## Cationic metabolites in gastrocnemius of muscle FoxO1,3,4 triple-knockout versus floxed control mice

Gastrocnemius muscle from non-immobilized male mice lacking FoxO1, FoxO3 and FoxO4 in skeletal muscle was compared with muscle from floxed mice without Cre. Both strains are on a mixed B6-129 and C57BL/6J background. Cationic metabolites were measured by capillary electrophoresis time-of-flight mass spectrometry.

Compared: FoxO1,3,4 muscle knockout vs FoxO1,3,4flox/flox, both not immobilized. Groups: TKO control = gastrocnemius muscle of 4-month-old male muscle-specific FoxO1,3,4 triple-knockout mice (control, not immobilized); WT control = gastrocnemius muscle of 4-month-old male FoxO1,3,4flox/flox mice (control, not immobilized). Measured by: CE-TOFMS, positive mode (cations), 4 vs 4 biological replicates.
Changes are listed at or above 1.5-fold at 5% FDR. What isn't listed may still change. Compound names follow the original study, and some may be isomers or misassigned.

Of 123 compounds tested, 6 were higher and 6 lower in “TKO control” than in “WT control”.

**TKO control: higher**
Adenosine: 2.4-fold, 4/4 agree
Carboxymethyllysine: 2.4-fold, 4/4 agree
SDMA: 2-fold, 4/4 agree
Lysine: 1.8-fold, 4/4 agree
Arginine: 1.7-fold, 4/4 agree
N6,N6,N6-Trimethyllysine: 1.5-fold, 4/4 agree

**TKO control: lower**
beta-Alanine: 3.5-fold, 4/4 agree
Carnosine: 2.6-fold, 4/4 agree
N-Acetylcarnosine: 1.9-fold, 3/3 agree
Phosphorylcholine: 1.6-fold, 4/4 agree
Nicotinamide: 1.5-fold, 4/4 agree
3-Hydroxyisovalerylcarnitine: 1.5-fold, 4/4 agree

Beta-alanine, carnosine and N-acetylcarnosine are lower in the knockout, which points to reduced histidine-dipeptide stores. Lysine, arginine, trimethyllysine and SDMA are higher; the latter two are released when methylated proteins are degraded. Because the background is mixed, some differences could reflect strain alleles rather than FoxO loss.